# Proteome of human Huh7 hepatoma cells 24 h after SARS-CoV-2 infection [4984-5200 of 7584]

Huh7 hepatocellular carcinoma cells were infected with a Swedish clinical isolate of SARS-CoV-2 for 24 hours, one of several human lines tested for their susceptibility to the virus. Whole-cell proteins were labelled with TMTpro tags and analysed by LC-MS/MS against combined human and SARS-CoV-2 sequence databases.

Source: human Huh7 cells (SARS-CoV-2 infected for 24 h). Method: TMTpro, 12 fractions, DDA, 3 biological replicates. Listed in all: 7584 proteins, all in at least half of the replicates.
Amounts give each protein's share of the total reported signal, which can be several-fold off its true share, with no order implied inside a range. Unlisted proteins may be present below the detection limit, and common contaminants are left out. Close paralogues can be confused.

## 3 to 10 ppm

| Gene name | Protein | Organism |
| --- | --- | --- |
| 7a | ORF7a protein | Severe acute respiratory syndrome coronavirus 2 |
| ABHD15 | Protein ABHD15 | Homo sapiens |
| ABRAXAS1 | BRCA1-A complex subunit Abraxas 1 | Homo sapiens |
| ACAP2 | Arf-GAP with coiled-coil, ANK repeat and PH domain-containing protein 2 | Homo sapiens |
| ACSF3 | Malonate--CoA ligase ACSF3, mitochondrial | Homo sapiens |
| ACVR1B | Activin receptor type-1B | Homo sapiens |
| ADCY6 | Adenylate cyclase type 6 | Homo sapiens |
| ADGRE5 | Adhesion G protein-coupled receptor E5 | Homo sapiens |
| AGPAT3 | 1-acyl-sn-glycerol-3-phosphate acyltransferase gamma | Homo sapiens |
| AMFR | E3 ubiquitin-protein ligase AMFR | Homo sapiens |
| ANKRD28 | Serine/threonine-protein phosphatase 6 regulatory ankyrin repeat subunit A | Homo sapiens |
| AP1AR | AP-1 complex-associated regulatory protein | Homo sapiens |
| APPL1 | DCC-interacting protein 13-alpha | Homo sapiens |
| ARL2BP | ADP-ribosylation factor-like protein 2-binding protein | Homo sapiens |
| ASCC2 | Activating signal cointegrator 1 complex subunit 2 | Homo sapiens |
| ASRGL1 | Isoaspartyl peptidase/L-asparaginase | Homo sapiens |
| ATAD2B | ATPase family AAA domain-containing protein 2B | Homo sapiens |
| ATG2A | Autophagy-related protein 2 homolog A | Homo sapiens |
| ATG2B | Autophagy-related protein 2 homolog B | Homo sapiens |
| ATM | Serine-protein kinase ATM | Homo sapiens |
| ATXN3 | Ataxin-3 | Homo sapiens |
| BAHD1 | Bromo adjacent homology domain-containing 1 protein | Homo sapiens |
| BCAS3 | BCAS3 microtubule associated cell migration factor | Homo sapiens |
| BIRC2 | Baculoviral IAP repeat-containing protein 2 | Homo sapiens |
| CA12 | Carbonic anhydrase 12 | Homo sapiens |
| CACUL1 | CDK2-associated and cullin domain-containing protein 1 | Homo sapiens |
| CARMIL1 | F-actin-uncapping protein LRRC16A | Homo sapiens |
| CD55 | Complement decay-accelerating factor | Homo sapiens |
| CDAN1 | Codanin-1 | Homo sapiens |
| CDKN2A | Cyclin-dependent kinase inhibitor 2A | Homo sapiens |
| CENPC | Centromere protein C | Homo sapiens |
| CEP192 | Centrosomal protein of 192 kDa | Homo sapiens |
| CERS1 | Ceramide synthase 1 | Homo sapiens |
| CNOT8 | CCR4-NOT transcription complex subunit 8 | Homo sapiens |
| COLEC12 | Collectin-12 | Homo sapiens |
| COMMD2 | COMM domain-containing protein 2 | Homo sapiens |
| CUL7 | Cullin-7 | Homo sapiens |
| CUSTOS | Protein CUSTOS | Homo sapiens |
| CUX1 | Homeobox protein cut-like 1 | Homo sapiens |
| D2HGDH | D-2-hydroxyglutarate dehydrogenase, mitochondrial | Homo sapiens |
| DCAF5 | DDB1- and CUL4-associated factor 5 | Homo sapiens |
| DCP2 | m7GpppN-mRNA hydrolase | Homo sapiens |
| DCTN5 | Dynactin subunit 5 | Homo sapiens |
| DENND10 | DENN domain-containing protein 10 | Homo sapiens |
| DHX34 | Probable ATP-dependent RNA helicase DHX34 | Homo sapiens |
| DHX40 | Probable ATP-dependent RNA helicase DHX40 | Homo sapiens |
| DIPK2A | Divergent protein kinase domain 2A | Homo sapiens |
| DLGAP4 | Disks large-associated protein 4 | Homo sapiens |
| DNA2 | DNA replication ATP-dependent helicase/nuclease DNA2 | Homo sapiens |
| DNAJB2 | DnaJ homolog subfamily B member 2 | Homo sapiens |
| DNAJC25 | DnaJ homolog subfamily C member 25 | Homo sapiens |
| DPM3 | Dolichol-phosphate mannosyltransferase subunit 3 | Homo sapiens |
| EFR3A | Protein EFR3 homolog A | Homo sapiens |
| ELL | RNA polymerase II elongation factor ELL | Homo sapiens |
| FAM210A | Protein FAM210A | Homo sapiens |
| FAT1 | Protocadherin Fat 1 | Homo sapiens |
| FBXO3 | F-box only protein 3 | Homo sapiens |
| FKRP | Ribitol 5-phosphate transferase FKRP | Homo sapiens |
| FSD1 | Fibronectin type III and SPRY domain-containing protein 1 | Homo sapiens |
| FTSJ1 | tRNA (cytidine(32)/guanosine(34)-2'-O)-methyltransferase | Homo sapiens |
| GALNS | N-acetylgalactosamine-6-sulfatase | Homo sapiens |
| GALNT4 | Polypeptide N-acetylgalactosaminyltransferase 4 | Homo sapiens |
| GATA4 | Transcription factor GATA-4 | Homo sapiens |
| GBE1 | 1,4-alpha-glucan-branching enzyme | Homo sapiens |
| GDE1 | Glycerophosphodiester phosphodiesterase 1 | Homo sapiens |
| GIT2 | ARF GTPase-activating protein GIT2 | Homo sapiens |
| GLRX | Glutaredoxin-1 | Homo sapiens |
| GMEB2 | Glucocorticoid modulatory element-binding protein 2 | Homo sapiens |
| GMNN | Geminin | Homo sapiens |
| GNA12 | Guanine nucleotide-binding protein subunit alpha-12 | Homo sapiens |
| GPAM | Glycerol-3-phosphate acyltransferase 1, mitochondrial | Homo sapiens |
| GPCPD1 | Glycerophosphocholine phosphodiesterase GPCPD1 | Homo sapiens |
| GSTM4 | Glutathione S-transferase Mu 4 | Homo sapiens |
| H2BC26 | Histone H2B type 3-B | Homo sapiens |
| HIF1AN | Hypoxia-inducible factor 1-alpha inhibitor | Homo sapiens |
| HPS6 | BLOC-2 complex member HPS6 | Homo sapiens |
| HSPG2 | Basement membrane-specific heparan sulfate proteoglycan core protein | Homo sapiens |
| IFIT5 | Interferon-induced protein with tetratricopeptide repeats 5 | Homo sapiens |
| IFT122 | Intraflagellar transport protein 122 homolog | Homo sapiens |
| IL17RA | Interleukin-17 receptor A | Homo sapiens |
| INO80C | INO80 complex subunit C | Homo sapiens |
| INSR | Insulin receptor | Homo sapiens |
| ISCA2 | Iron-sulfur cluster assembly 2 homolog, mitochondrial | Homo sapiens |
| ITPK1 | Inositol-tetrakisphosphate 1-kinase | Homo sapiens |
| ITSN2 | Intersectin-2 | Homo sapiens |
| KANSL1 | KAT8 regulatory NSL complex subunit 1 | Homo sapiens |
| KCTD10 | BTB/POZ domain-containing adapter for CUL3-mediated RhoA degradation protein 3 | Homo sapiens |
| KIF18B | Kinesin-like protein KIF18B | Homo sapiens |
| KYAT1 | Kynurenine--oxoglutarate transaminase 1 | Homo sapiens |
| LMTK2 | Serine/threonine-protein kinase LMTK2 | Homo sapiens |
| LRRC20 | Leucine-rich repeat-containing protein 20 | Homo sapiens |
| LRRC8C | Volume-regulated anion channel subunit LRRC8C | Homo sapiens |
| MAFF | Transcription factor MafF | Homo sapiens |
| MAN2A2 | Alpha-mannosidase 2x | Homo sapiens |
| MAPK9 | Mitogen-activated protein kinase 9 | Homo sapiens |
| MCL1 | Induced myeloid leukemia cell differentiation protein Mcl-1 | Homo sapiens |
| MCRIP2 | MAPK regulated corepressor interacting protein 2 | Homo sapiens |
| MED18 | Mediator of RNA polymerase II transcription subunit 18 | Homo sapiens |
| MID1 | E3 ubiquitin-protein ligase Midline-1 | Homo sapiens |
| MIDEAS | Mitotic deacetylase-associated SANT domain protein | Homo sapiens |
| MIER1 | Mesoderm induction early response protein 1 | Homo sapiens |
| MIS18BP1 | Mis18-binding protein 1 | Homo sapiens |
| MLX | Max-like protein X | Homo sapiens |
| MRM1 | rRNA methyltransferase 1, mitochondrial | Homo sapiens |
| MRPL18 | Large ribosomal subunit protein uL18m | Homo sapiens |
| MRPS18C | Small ribosomal subunit protein bS18m | Homo sapiens |
| MTBP | Mdm2-binding protein | Homo sapiens |
| MTFP1 | Mitochondrial fission process protein 1 | Homo sapiens |
| MTRF1L | Peptide chain release factor 1-like, mitochondrial | Homo sapiens |
| MVB12A | Multivesicular body subunit 12A | Homo sapiens |
| MYL6B | Myosin light chain 6B | Homo sapiens |
| NDUFA3 | NADH dehydrogenase [ubiquinone] 1 alpha subcomplex subunit 3 | Homo sapiens |
| NEDD1 | Protein NEDD1 | Homo sapiens |
| NEDD4 | E3 ubiquitin-protein ligase NEDD4 | Homo sapiens |
| NFYA | Nuclear transcription factor Y subunit alpha | Homo sapiens |
| NRF1 | Nuclear respiratory factor 1 | Homo sapiens |
| NSMCE2 | E3 SUMO-protein ligase NSE2 | Homo sapiens |
| NT5C3B | 7-methylguanosine phosphate-specific 5'-nucleotidase | Homo sapiens |
| OCIAD2 | OCIA domain-containing protein 2 | Homo sapiens |
| OSGEPL1 | tRNA N6-adenosine threonylcarbamoyltransferase, mitochondrial | Homo sapiens |
| OTUD5 | OTU domain-containing protein 5 | Homo sapiens |
| P3H3 | Prolyl 3-hydroxylase 3 | Homo sapiens |
| P3H4 | Endoplasmic reticulum protein SC65 | Homo sapiens |
| PAIP2 | Polyadenylate-binding protein-interacting protein 2 | Homo sapiens |
| PARVA | Alpha-parvin | Homo sapiens |
| PDCL | Phosducin-like protein | Homo sapiens |
| PDSS2 | All trans-polyprenyl-diphosphate synthase PDSS2 | Homo sapiens |
| PDZD11 | PDZ domain-containing protein 11 | Homo sapiens |
| PHKG2 | Phosphorylase b kinase gamma catalytic chain, liver/testis isoform | Homo sapiens |
| PHLDB2 | Pleckstrin homology-like domain family B member 2 | Homo sapiens |
| PIBF1 | Progesterone-induced-blocking factor 1 | Homo sapiens |
| PIK3C3 | Phosphatidylinositol 3-kinase catalytic subunit type 3 | Homo sapiens |
| PLCH1 | 1-phosphatidylinositol 4,5-bisphosphate phosphodiesterase eta-1 | Homo sapiens |
| POLR1D | DNA-directed RNA polymerases I and III subunit RPAC2 | Homo sapiens |
| POLR3D | DNA-directed RNA polymerase III subunit RPC4 | Homo sapiens |
| POLR3G | DNA-directed RNA polymerase III subunit RPC7 | Homo sapiens |
| PPP1R14B | Protein phosphatase 1 regulatory subunit 14B | Homo sapiens |
| PRKACB | cAMP-dependent protein kinase catalytic subunit beta | Homo sapiens |
| PROSER2 | Proline and serine-rich protein 2 | Homo sapiens |
| PSMG3 | Proteasome assembly chaperone 3 | Homo sapiens |
| PYCR3 | Pyrroline-5-carboxylate reductase 3 | Homo sapiens |
| QPCTL | Glutaminyl-peptide cyclotransferase-like protein | Homo sapiens |
| RAB27A | Ras-related protein Rab-27A | Homo sapiens |
| RASA1 | Ras GTPase-activating protein 1 | Homo sapiens |
| RBPMS | RNA-binding protein with multiple splicing | Homo sapiens |
| RELCH | RAB11-binding protein RELCH | Homo sapiens |
| RHOB | Rho-related GTP-binding protein RhoB | Homo sapiens |
| RLF | Zinc finger protein Rlf | Homo sapiens |
| RNF149 | E3 ubiquitin-protein ligase RNF149 | Homo sapiens |
| RPTOR | Regulatory-associated protein of mTOR | Homo sapiens |
| S100A9 | Protein S100-A9 | Homo sapiens |
| SCLY | Selenocysteine lyase | Homo sapiens |
| SECISBP2 | Selenocysteine insertion sequence-binding protein 2 | Homo sapiens |
| SH3BP5 | SH3 domain-binding protein 5 | Homo sapiens |
| SIGMAR1 | Sigma non-opioid intracellular receptor 1 | Homo sapiens |
| SLAIN1 | SLAIN motif-containing protein 1 | Homo sapiens |
| SLC25A12 | Electrogenic aspartate/glutamate antiporter SLC25A12, mitochondrial | Homo sapiens |
| SLC25A36 | Solute carrier family 25 member 36 | Homo sapiens |
| SLC25A46 | Mitochondrial outer membrane protein SLC25A46 | Homo sapiens |
| SLC43A1 | Large neutral amino acids transporter small subunit 3 | Homo sapiens |
| SMARCAL1 | SWI/SNF-related matrix-associated actin-dependent regulator of chromatin subfamily A-like protein 1 | Homo sapiens |
| SMPD1 | Sphingomyelin phosphodiesterase | Homo sapiens |
| SNX18 | Sorting nexin-18 | Homo sapiens |
| SNX30 | Sorting nexin-30 | Homo sapiens |
| STEAP2 | Metalloreductase STEAP2 | Homo sapiens |
| STK10 | Serine/threonine-protein kinase 10 | Homo sapiens |
| STX10 | Syntaxin-10 | Homo sapiens |
| STXBP1 | Syntaxin-binding protein 1 | Homo sapiens |
| SVIP | Small VCP/p97-interacting protein | Homo sapiens |
| SYNM | Synemin | Homo sapiens |
| SYNRG | Synergin gamma | Homo sapiens |
| TAF10 | Transcription initiation factor TFIID subunit 10 | Homo sapiens |
| TAGLN | Transgelin | Homo sapiens |
| TARBP1 | tRNA (guanosine(18)-2'-O)-methyltransferase TARBP1 | Homo sapiens |
| TBC1D23 | TBC1 domain family member 23 | Homo sapiens |
| TBP | TATA-box-binding protein | Homo sapiens |
| TCHP | Trichoplein keratin filament-binding protein | Homo sapiens |
| TDP1 | Tyrosyl-DNA phosphodiesterase 1 | Homo sapiens |
| TGFBR2 | TGF-beta receptor type-2 | Homo sapiens |
| THAP4 | Peroxynitrite isomerase THAP4 | Homo sapiens |
| TMEM65 | Transmembrane protein 65 | Homo sapiens |
| TRAF4 | TNF receptor-associated factor 4 | Homo sapiens |
| TRIM2 | Tripartite motif-containing protein 2 | Homo sapiens |
| TRUB2 | Pseudouridylate synthase TRUB2, mitochondrial | Homo sapiens |
| TSC1 | Hamartin | Homo sapiens |
| TSC22D3 | TSC22 domain family protein 3 | Homo sapiens |
| TSEN34 | tRNA-splicing endonuclease subunit Sen34 | Homo sapiens |
| TSPAN13 | Tetraspanin-13 | Homo sapiens |
| TSPAN14 | Tetraspanin-14 | Homo sapiens |
| TSSC4 | U5 small nuclear ribonucleoprotein TSSC4 | Homo sapiens |
| TTI2 | TELO2-interacting protein 2 | Homo sapiens |
| TUBAL3 | Tubulin alpha chain-like 3 | Homo sapiens |
| TUBB8 | Tubulin beta-8 chain | Homo sapiens |
| TUFT1 | Tuftelin | Homo sapiens |
| TXNDC11 | Thioredoxin domain-containing protein 11 | Homo sapiens |
| TXNDC16 | Thioredoxin domain-containing protein 16 | Homo sapiens |
| TYRO3 | Tyrosine-protein kinase receptor TYRO3 | Homo sapiens |
| UBAC1 | Ubiquitin-associated domain-containing protein 1 | Homo sapiens |
| UBN2 | Ubinuclein-2 | Homo sapiens |
| UEVLD | Ubiquitin-conjugating enzyme E2 variant 3 | Homo sapiens |
| UNG | Uracil-DNA glycosylase | Homo sapiens |
| UPP1 | Uridine phosphorylase 1 | Homo sapiens |
| USP1 | Ubiquitin carboxyl-terminal hydrolase 1 | Homo sapiens |
| USP3 | Ubiquitin carboxyl-terminal hydrolase 3 | Homo sapiens |
| USP30 | Ubiquitin carboxyl-terminal hydrolase 30 | Homo sapiens |
| USP38 | Ubiquitin carboxyl-terminal hydrolase 38 | Homo sapiens |
| USP4 | Ubiquitin carboxyl-terminal hydrolase 4 | Homo sapiens |
| VMA12 | Vacuolar ATPase assembly protein VMA12 | Homo sapiens |
| VPS11 | Vacuolar protein sorting-associated protein 11 homolog | Homo sapiens |
| VPS13B | Intermembrane lipid transfer protein VPS13B | Homo sapiens |
| VPS50 | Syndetin | Homo sapiens |
| WASH2P | WAS protein family homolog 2 | Homo sapiens |
| WBP2 | WW domain-binding protein 2 | Homo sapiens |
| WDR91 | WD repeat-containing protein 91 | Homo sapiens |
| YBEY | Endoribonuclease YbeY | Homo sapiens |
| ZFYVE19 | Abscission/NoCut checkpoint regulator | Homo sapiens |
| ZNF384 | Zinc finger protein 384 | Homo sapiens |